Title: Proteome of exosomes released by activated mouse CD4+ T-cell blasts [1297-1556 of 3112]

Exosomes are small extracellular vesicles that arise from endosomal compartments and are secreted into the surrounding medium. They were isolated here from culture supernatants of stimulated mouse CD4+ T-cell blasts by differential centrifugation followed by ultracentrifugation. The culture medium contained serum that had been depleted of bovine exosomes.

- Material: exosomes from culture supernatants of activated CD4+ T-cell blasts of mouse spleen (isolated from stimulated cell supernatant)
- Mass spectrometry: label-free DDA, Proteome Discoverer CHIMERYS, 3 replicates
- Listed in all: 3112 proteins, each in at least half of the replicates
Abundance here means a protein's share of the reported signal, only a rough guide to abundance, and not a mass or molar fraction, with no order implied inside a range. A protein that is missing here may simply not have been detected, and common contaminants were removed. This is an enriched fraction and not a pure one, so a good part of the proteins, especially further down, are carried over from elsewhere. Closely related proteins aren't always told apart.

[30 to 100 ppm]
symbol	accession	name	annotated_in
Aldh7a1	Q9DBF1	Alpha-aminoadipic semialdehyde dehydrogenase	cytoplasm and cytosol
Klra7	Q60654	Killer cell lectin-like receptor 7	membrane
Ptp4a2	O70274	Protein tyrosine phosphatase type IVA 2	cell membrane and early endosome

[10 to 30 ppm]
gene	accession	protein	annotated_in
Aars1	Q8BGQ7	Alanine--tRNA ligase, cytoplasmic	cytoplasm and nucleus
Aarsd1	Q3THG9	Alanyl-tRNA editing protein Aarsd1	cytoplasm
Acaca	Q5SWU9	Acetyl-CoA carboxylase 1	cytoplasm and cytosol
Acad9	Q8JZN5	Complex I assembly factor ACAD9, mitochondrial	mitochondrion
Acap1	Q8K2H4	Arf-GAP with coiled-coil, ANK repeat and PH domain-containing protein 1	recycling endosome membrane
Acin1	Q9JIX8	Apoptotic chromatin condensation inducer in the nucleus	nucleus and nucleoplasm
Actr1a	P61164	Alpha-centractin	cytoplasm and cytoskeleton
Adcy7	P51829	Adenylate cyclase type 7	membrane
Add3	Q9QYB5	Gamma-adducin	cytoplasm and cytoskeleton
Aldh18a1	Q9Z110	Delta-1-pyrroline-5-carboxylate synthase	mitochondrion
Aldoc	P05063	Fructose-bisphosphate aldolase C	
Alyref	O08583	THO complex subunit 4	nucleus and cytoplasm
Ampd2	Q9DBT5	AMP deaminase 2	
Arhgap30	Q640N3	Rho GTPase-activating protein 30	cytoplasmic vesicle
Arl8b	Q9CQW2	ADP-ribosylation factor-like protein 8B	late endosome membrane and lysosome
Atl3	Q91YH5	Atlastin-3	endoplasmic reticulum
Atp5pd	Q9DCX2	ATP synthase peripheral stalk subunit d, mitochondrial	mitochondrion
Atp5po	Q9DB20	ATP synthase peripheral stalk subunit OSCP, mitochondrial	mitochondrion
Atp6v1e1	P50518	V-type proton ATPase subunit E 1	apical cell membrane and cytoplasmic vesicle
Bax	Q07813	Apoptosis regulator BAX	mitochondrion and cytoplasm
Bcap29	Q61334	B-cell receptor-associated protein 29	endoplasmic reticulum
Bicd2	Q921C5	Protein bicaudal D homolog 2	Golgi and cytoplasm
Blvra	Q9CY64	Biliverdin reductase A	cytoplasm and cytosol
Bri3bp	Q8BXV2	BRI3-binding protein	mitochondrion
Brix1	Q9DCA5	Ribosome biogenesis protein BRX1 homolog	nucleus and nucleolus
Bysl	O54825	Bystin	cytoplasm and nucleus
C2cd5	Q7TPS5	C2 domain-containing protein 5	cytoplasmic vesicle membrane and cytoplasm
Cacybp	Q9CXW3	Calcyclin-binding protein	nucleus and cytoplasm
Capn1	O35350	Calpain-1 catalytic subunit	cytoplasm and cell membrane
Capns1	O88456	Calpain small subunit 1	cytoplasm and cell membrane
Cbr1	P48758	Carbonyl reductase [NADPH] 1	cytoplasm
Ccm2	Q8K2Y9	Cerebral cavernous malformations protein 2 homolog	cytoplasm
Cd200	O54901	OX-2 membrane glycoprotein	cell membrane
Cd274	Q9EP73	Programmed cell death 1 ligand 1	cell membrane and early endosome membrane
Cd38	P56528	ADP-ribosyl cyclase/cyclic ADP-ribose hydrolase 1	membrane
Cd63	P41731	CD63 antigen	cell membrane and lysosome
Cd8b	P10300	T-cell surface glycoprotein CD8 beta chain	membrane
Ckap5	A2AGT5	Cytoskeleton-associated protein 5	cytoplasm and cytoskeleton
Clasp2	Q8BRT1	CLIP-associating protein 2	cytoplasm and cytoskeleton
Cnnm4	Q69ZF7	Metal transporter CNNM4	cell membrane
Cnot11	Q9CWN7	CCR4-NOT transcription complex subunit 11	cytoplasm and nucleus
Cnpy2	Q9QXT0	Protein canopy homolog 2	endoplasmic reticulum
Commd2	Q8BXC6	COMM domain-containing protein 2	cytoplasm
Cops4	O88544	COP9 signalosome complex subunit 4	cytoplasm and nucleus
Cpm	Q80V42	Carboxypeptidase M	cell membrane
Cpsf2	O35218	Cleavage and polyadenylation specificity factor subunit 2	nucleus
Cs	Q9CZU6	Citrate synthase, mitochondrial	mitochondrion
Cse1l	Q9ERK4	Exportin-2	cytoplasm and nucleus
Csnk1a1	Q8BK63	Casein kinase I isoform alpha	cytoplasm and cytoskeleton
Csnk1g1	Q8BTH8	Casein kinase I isoform gamma-1	cytoplasm
Cyth1	Q9QX11	Cytohesin-1	cell membrane and cytoplasm
Ddx19a	Q61655	ATP-dependent RNA helicase DDX19A	cytoplasm and nucleus
Ddx27	Q921N6	Probable ATP-dependent RNA helicase DDX27	nucleus and nucleolus
Dnajc8	Q6NZB0	DnaJ homolog subfamily C member 8	nucleus
Dock9	Q8BIK4	Dedicator of cytokinesis protein 9	endomembrane system
Drg1	P32233	Developmentally-regulated GTP-binding protein 1	nucleus and cytoplasm
Dtnb	O70585	Dystrobrevin beta	cytoplasm and postsynaptic density
Eif2a	Q8BJW6	Eukaryotic translation initiation factor 2A	
Eif2s2	Q99L45	Eukaryotic translation initiation factor 2 subunit 2	cytoplasm and cytosol
Eif3d	O70194	Eukaryotic translation initiation factor 3 subunit D	cytoplasm
Eif3f	Q9DCH4	Eukaryotic translation initiation factor 3 subunit F	cytoplasm
Eif4a2	P10630	Eukaryotic initiation factor 4A-II	
Eif4g2	Q62448	Eukaryotic translation initiation factor 4 gamma 2	
Eif5b	Q05D44	Eukaryotic translation initiation factor 5B	cytoplasm
Elavl1	P70372	ELAV-like protein 1	cytoplasm and nucleus
Enah	Q03173	Protein enabled homolog	cytoplasm and cytoskeleton
Eps15l1	Q60902	Epidermal growth factor receptor substrate 15-like 1	cell membrane and nucleus
Ergic1	Q9DC16	Endoplasmic reticulum-Golgi intermediate compartment protein 1	endoplasmic reticulum and Golgi
Ero1a	Q8R180	ERO1-like protein alpha	endoplasmic reticulum and Golgi
Erp29	P57759	Endoplasmic reticulum resident protein 29	endoplasmic reticulum and melanosome
Etfa	Q99LC5	Electron transfer flavoprotein subunit alpha, mitochondrial	mitochondrion
Etfb	Q9DCW4	Electron transfer flavoprotein subunit beta	mitochondrion
Far1	Q922J9	Fatty acyl-CoA reductase 1	peroxisome
Farp1	F8VPU2	FERM, ARHGEF and pleckstrin domain-containing protein 1	cell membrane and synapse
Fcsk	Q7TMC8	L-fucose kinase	
Fdps	Q920E5	Farnesyl pyrophosphate synthase	cytoplasm
Fkbp3	Q62446	Peptidyl-prolyl cis-trans isomerase FKBP3	nucleus
Flvcr1	B2RXV4	Choline/ethanolamine transporter FLVCR1	cell membrane and mitochondrion
Fth1	P09528	Ferritin heavy chain	cytoplasm and cytoplasmic vesicle
Fubp1	Q91WJ8	Far upstream element-binding protein 1	nucleus
Fxyd5	P97808	FXYD domain-containing ion transport regulator 5	cell membrane and basolateral cell membrane
Galk1	Q9R0N0	Galactokinase	
Galnt1	O08912	Polypeptide N-acetylgalactosaminyltransferase 1	Golgi and secreted
Galnt2	Q6PB93	Polypeptide N-acetylgalactosaminyltransferase 2	Golgi and secreted
Galnt7	Q80VA0	N-acetylgalactosaminyltransferase 7	Golgi
Gbp2	Q9Z0E6	Guanylate-binding protein 2	cytoplasmic vesicle membrane and Golgi
Gbp5	Q8CFB4	Guanylate-binding protein 5	cytoplasmic vesicle membrane and Golgi
Gfpt1	P47856	Glutamine--fructose-6-phosphate aminotransferase [isomerizing] 1	
Gimap8	Q75N62	GTPase IMAP family member 8	endoplasmic reticulum and Golgi
Gimap9	G3X987	GTPase IMAP family member 9	
Gnaq	P21279	Guanine nucleotide-binding protein G(q) subunit alpha	cell membrane and Golgi
Gnl2	Q99LH1	Nucleolar GTP-binding protein 2	nucleus and nucleolus
Gnpda1	O88958	Glucosamine-6-phosphate deaminase 1	cytoplasm
Gpm6b	P35803	Neuronal membrane glycoprotein M6-b	membrane and cell membrane
Gpr68	Q8BFQ3	G-protein coupled receptor 68	cell membrane
Gps1	Q99LD4	COP9 signalosome complex subunit 1	cytoplasm and nucleus
Grap2	O89100	GRB2-related adaptor protein 2	nucleus and cytoplasm
Gsdmd	Q9D8T2	Gasdermin-D	cytoplasm and cytosol
Gsta1	P13745	Glutathione S-transferase A1	
Gtf2f2	Q8R0A0	General transcription factor IIF subunit 2	nucleus
H2-Ab1	P14483	H-2 class II histocompatibility antigen, A beta chain	membrane
Hacd3	Q8K2C9	Very-long-chain (3R)-3-hydroxyacyl-CoA dehydratase 3	endoplasmic reticulum
Hmbs	P22907	Porphobilinogen deaminase	cytoplasm and cytosol
Hmgb1	P63158	High mobility group protein B1	nucleus and cytoplasm
Hmox2	O70252	Heme oxygenase 2	microsome membrane and endoplasmic reticulum
Hnrnpab	Q99020	Heterogeneous nuclear ribonucleoprotein A/B	nucleus and cytoplasm
Hnrnpll	Q921F4	Heterogeneous nuclear ribonucleoprotein L-like	
Hnrnpul1	Q8VDM6	Heterogeneous nuclear ribonucleoprotein U-like protein 1	nucleus
Hvcn1	Q3U2S8	Voltage-gated hydrogen channel 1	cell membrane and apical cell membrane
Iars1	Q8BU30	Isoleucine--tRNA ligase, cytoplasmic	cytoplasm and cytosol
Ifi35	Q9D8C4	Interferon-induced 35 kDa protein homolog	cytoplasm and nucleus
Il1rap	Q61730	Interleukin-1 receptor accessory protein	cell membrane and secreted
Ilf3	Q9Z1X4	Interleukin enhancer-binding factor 3	nucleus and nucleolus
Imp3	Q921Y2	U3 small nucleolar ribonucleoprotein protein IMP3	nucleus and nucleolus
Isyna1	Q9JHU9	Inositol-3-phosphate synthase 1	cytoplasm
Itga2	Q62469	Integrin alpha-2	membrane
Itgae	Q60677	Integrin alpha-E	membrane
Kif15	Q6P9L6	Kinesin-like protein KIF15	cytoplasm and cytoskeleton
Lap3	Q9CPY7	Cytosol aminopeptidase	cytoplasm
Laptm5	Q61168	Lysosomal-associated transmembrane protein 5	lysosome
Larp7	Q05CL8	La-related protein 7	nucleus and nucleoplasm
Lilrb4a	Q64281	Leukocyte immunoglobulin-like receptor subfamily B member 4A	cell membrane
Lims1	Q99JW4	LIM and senescent cell antigen-like-containing domain protein 1	cell junction and focal adhesion
Lnpk	Q7TQ95	Endoplasmic reticulum junction formation protein lunapark	endoplasmic reticulum
Lrch4	Q921G6	Leucine-rich repeat and calponin homology domain-containing protein 4	cell membrane
Lrrc57	Q9D1G5	Leucine-rich repeat-containing protein 57	membrane
Lyar	Q08288	Cell growth-regulating nucleolar protein	nucleus and nucleolus
Macroh2a1	Q9QZQ8	Core histone macro-H2A.1	nucleus and chromosome
Mars1	Q68FL6	Methionine--tRNA ligase, cytoplasmic	cytoplasm and cytosol
Mat2a	Q3THS6	S-adenosylmethionine synthase isoform type-2	
Mesd	Q9ERE7	LRP chaperone MESD	endoplasmic reticulum
Metap2	O08663	Methionine aminopeptidase 2	cytoplasm
Mitd1	Q8VDV8	MIT domain-containing protein 1	late endosome membrane and midbody
Mndal	D0QMC3	Myeloid cell nuclear differentiation antigen-like protein	nucleus
Mrm1	Q99J25	rRNA methyltransferase 1, mitochondrial	mitochondrion
Mta2	Q9R190	Metastasis-associated protein MTA2	nucleus
Mycbp2	Q7TPH6	E3 ubiquitin-protein ligase MYCBP2	nucleus and cell projection
Myl12b	Q3THE2	Myosin regulatory light chain 12B	
Nampt	Q99KQ4	Nicotinamide phosphoribosyltransferase	nucleus and cytoplasm
Nars1	Q8BP47	Asparagine--tRNA ligase, cytoplasmic	cytoplasm
Ndrg1	Q62433	Protein NDRG1	cytoplasm and cytosol
Ndufs8	Q8K3J1	NADH dehydrogenase [ubiquinone] iron-sulfur protein 8, mitochondrial	mitochondrion
Nfkb1	P25799	Nuclear factor NF-kappa-B p105 subunit	cytoplasm and nucleus
Niban2	Q8R1F1	Protein Niban 2	cytoplasm and cytosol
Nol6	Q8R5K4	Nucleolar protein 6	nucleus and nucleolus
Nop14	Q8R3N1	Nucleolar protein 14	nucleus and nucleolus
Npepps	Q11011	Puromycin-sensitive aminopeptidase	cytoplasm and cytosol
Nrdc	Q8BHG1	Nardilysin	mitochondrion and cell projection
Nsun2	Q1HFZ0	RNA cytosine C(5)-methyltransferase NSUN2	nucleus and nucleolus
Nubp1	Q9R060	Cytosolic Fe-S cluster assembly factor NUBP1	cytoplasm and nucleus
Oard1	Q8R5F3	ADP-ribose glycohydrolase OARD1	nucleus and nucleoplasm
Ociad1	Q9CRD0	OCIA domain-containing protein 1	endosome
Ogfr	Q99PG2	Opioid growth factor receptor	cytoplasm and nucleus
Otub1	Q7TQI3	Ubiquitin thioesterase OTUB1	cytoplasm
Oxct1	Q9D0K2	Succinyl-CoA:3-ketoacid coenzyme A transferase 1, mitochondrial	mitochondrion
P2ry14	Q9ESG6	P2Y purinoceptor 14	cell membrane
Pacc1	Q9D771	Proton-activated chloride channel	cell membrane
Pdha1	P35486	Pyruvate dehydrogenase E1 component subunit alpha, somatic form, mitochondrial	mitochondrion
Pds5a	Q6A026	Sister chromatid cohesion protein PDS5 homolog A	nucleus
Pebp1	P70296	Phosphatidylethanolamine-binding protein 1	cytoplasm
Pigt	Q8BXQ2	GPI-anchor transamidase component PIGT	endoplasmic reticulum
Pip4k2a	O70172	Phosphatidylinositol 5-phosphate 4-kinase type-2 alpha	cell membrane and nucleus
Plod3	Q9R0E1	Multifunctional procollagen lysine hydroxylase and glycosyltransferase LH3	rough endoplasmic reticulum and endoplasmic reticulum
Plxna1	P70206	Plexin-A1	cell membrane
Pnp	P23492	Purine nucleoside phosphorylase	cytoplasm
Polr1b	P70700	DNA-directed RNA polymerase I subunit RPA2	nucleus and nucleolus
Polr2a	P08775	DNA-directed RNA polymerase II subunit RPB1	nucleus and cytoplasm
Ppie	Q9QZH3	Peptidyl-prolyl cis-trans isomerase E	nucleus
Ppm1h	Q3UYC0	Protein phosphatase 1H	nucleus and cytoplasm
Ppp2r5a	Q6PD03	Serine/threonine-protein phosphatase 2A 56 kDa regulatory subunit alpha isoform	cytoplasm and nucleus
Prkar1a	Q9DBC7	cAMP-dependent protein kinase type I-alpha regulatory subunit	cell membrane
Prkcb	P68404	Protein kinase C beta type	cytoplasm and nucleus
Psmb3	Q9R1P1	Proteasome subunit beta type-3	cytoplasm and nucleus
Psmc4	P54775	26S proteasome regulatory subunit 6B	cytoplasm and nucleus
Psmc5	P62196	26S proteasome regulatory subunit 8	cytoplasm and nucleus
Psmc6	P62334	26S proteasome regulatory subunit 10B	cytoplasm and nucleus
Ptpa	P58389	Serine/threonine-protein phosphatase 2A activator	cytoplasm and nucleus
Pura	P42669	Transcriptional activator protein Pur-alpha	nucleus
Pwp2	Q8BU03	Periodic tryptophan protein 2 homolog	nucleus and nucleolus
Pycr3	Q9DCC4	Pyrroline-5-carboxylate reductase 3	cytoplasm
Qdpr	Q8BVI4	Dihydropteridine reductase	
Rab18	P35293	Ras-related protein Rab-18	endoplasmic reticulum and Golgi
Rab5b	P61021	Ras-related protein Rab-5B	cell membrane and early endosome membrane
Rab6a	P35279	Ras-related protein Rab-6A	Golgi and cytoplasmic vesicle
Rap1a	P62835	Ras-related protein Rap-1A	cell membrane and cell junction
Rbm45	Q8BHN5	RNA-binding protein 45	cytoplasm and nucleus
Rnf114	Q9ET26	E3 ubiquitin-protein ligase RNF114	cytoplasm and nucleus
Rnf213	E9Q555	E3 ubiquitin-protein ligase RNF213	cytoplasm and cytosol
Rpia	P47968	Ribose-5-phosphate isomerase	
Rps12	P63323	Small ribosomal subunit protein eS12	nucleus and nucleolus
Rsu1	Q01730	Ras suppressor protein 1	
Rtcb	Q99LF4	RNA-splicing ligase RtcB homolog	nucleus and cytoplasm
RTRAF	Q9CQE8	RNA transcription, translation and transport factor protein	nucleus and cytoplasm
S100a6	P14069	Protein S100-A6	nucleus and cytoplasm
Sar1b	Q9CQC9	Small COPII coat GTPase SAR1B	endoplasmic reticulum and Golgi
Sdhb	Q9CQA3	Succinate dehydrogenase [ubiquinone] iron-sulfur subunit, mitochondrial	mitochondrion
Selenot	P62342	Thioredoxin reductase-like selenoprotein T	endoplasmic reticulum
Septin1	P42209	Septin-1	cytoplasm and cytoskeleton
Serpinb6	Q60854	Serpin B6	cytoplasm
Serpinf1	P97298	Pigment epithelium-derived factor	secreted and melanosome
Sf3a3	Q9D554	Splicing factor 3A subunit 3	nucleus
Sf3b6	P59708	Splicing factor 3B subunit 6	nucleus
Shmt1	P50431	Serine hydroxymethyltransferase, cytosolic	cytoplasm
Sigirr	Q9JLZ8	Single Ig IL-1-related receptor	membrane
Skap1	Q3UUV5	Src kinase-associated phosphoprotein 1	cytoplasm and nucleus
Skp1	Q9WTX5	S-phase kinase-associated protein 1	
Slamf7	Q8BHK6	SLAM family member 7	membrane
Slc12a4	Q9JIS8	Solute carrier family 12 member 4	cell membrane
Slc19a1	P41438	Reduced folate transporter	cell membrane and apical cell membrane
Slco4a1	Q8K078	Solute carrier organic anion transporter family member 4A1	cell membrane
Slfn1	Q9Z0I7	Schlafen family member 1	cytoplasm and nucleus
Smc3	Q9CW03	Structural maintenance of chromosomes protein 3	nucleus and chromosome
Smpdl3b	P58242	Acid sphingomyelinase-like phosphodiesterase 3b	secreted and cell membrane
Smu1	Q3UKJ7	WD40 repeat-containing protein SMU1	cytoplasm and nucleus
Snrpd1	P62315	Small nuclear ribonucleoprotein Sm D1	cytoplasm and cytosol
Spc25	Q3UA16	Kinetochore protein Spc25	nucleus and chromosome
Sptlc1	O35704	Serine palmitoyltransferase 1	endoplasmic reticulum
Srprb	P47758	Signal recognition particle receptor subunit beta	endoplasmic reticulum
Ssrp1	Q08943	FACT complex subunit SSRP1	nucleus and chromosome
Stat1	P42225	Signal transducer and activator of transcription 1	cytoplasm and nucleus
Stim1	P70302	Stromal interaction molecule 1	cell membrane and endoplasmic reticulum
Strap	Q9Z1Z2	Serine-threonine kinase receptor-associated protein	cytoplasm and nucleus
Stx12	Q9ER00	Syntaxin-12	endosome membrane and Golgi
Surf4	Q64310	Surfeit locus protein 4	endoplasmic reticulum and Golgi
Taf2	Q8C176	Transcription initiation factor TFIID subunit 2	nucleus
Tap1	P21958	Antigen peptide transporter 1	endoplasmic reticulum
Tax1bp1	Q3UKC1	Tax1-binding protein 1 homolog	cytoplasm and mitochondrion
Terf2	O35144	Telomeric repeat-binding factor 2	nucleus and chromosome
Tex2	Q6ZPJ0	Testis-expressed protein 2	endoplasmic reticulum and nucleus
Thumpd1	Q99J36	THUMP domain-containing protein 1	
Tm9sf3	Q9ET30	Transmembrane 9 superfamily member 3	membrane
Tmem106b	Q80X71	Transmembrane protein 106B	late endosome membrane and lysosome
Tmem209	Q8BRG8	Transmembrane protein 209	membrane and nucleus
Tnfrsf10b	Q9QZM4	Tumor necrosis factor receptor superfamily member 10B	membrane
Tnk2	O54967	Activated CDC42 kinase 1	cell membrane and nucleus
Tomm34	Q9CYG7	Mitochondrial import receptor subunit TOM34	cytoplasm and mitochondrion
Tspan13	Q9D8C2	Tetraspanin-13	membrane
Tspan5	P62080	Tetraspanin-5	cell membrane
Tuba4a	P68368	Tubulin alpha-4A chain	cytoplasm and cytoskeleton
Twf1	Q91YR1	Twinfilin-1	cytoplasm and cytoskeleton
Uba2	Q9Z1F9	SUMO-activating enzyme subunit 2	cytoplasm and nucleus
Ube2i	P63280	SUMO-conjugating enzyme UBC9	nucleus and cytoplasm
Ube2k	P61087	Ubiquitin-conjugating enzyme E2 K	cytoplasm
Upf2	A2AT37	Regulator of nonsense transcripts 2	cytoplasm and perinuclear region
Usp5	P56399	Ubiquitin carboxyl-terminal hydrolase 5	cytoplasm and stress granule
Vps35	Q9EQH3	Vacuolar protein sorting-associated protein 35	cytoplasm and membrane
Vps37c	Q8R105	Vacuolar protein sorting-associated protein 37C	late endosome membrane
Vrk1	Q80X41	Serine/threonine-protein kinase VRK1	nucleus and cytoplasm
Vta1	Q9CR26	Vacuolar protein sorting-associated protein VTA1 homolog	cytoplasm and endosome membrane
Wbp2	P97765	WW domain-binding protein 2	cytoplasm and nucleus
Wdr43	Q6ZQL4	WD repeat-containing protein 43	nucleus and nucleolus
Wdr6	Q99ME2	tRNA (34-2'-O)-methyltransferase regulator WDR6	cytoplasm
Wdr74	Q8VCG3	WD repeat-containing protein 74	nucleus and nucleolus
Wwp2	Q9DBH0	NEDD4-like E3 ubiquitin-protein ligase WWP2	nucleus
Ybx1	P62960	Y-box-binding protein 1	cytoplasm and nucleus
Yes1	Q04736	Tyrosine-protein kinase Yes	cell membrane and cytoplasm
Zmiz2	Q8CIE2	Zinc finger MIZ domain-containing protein 2	nucleus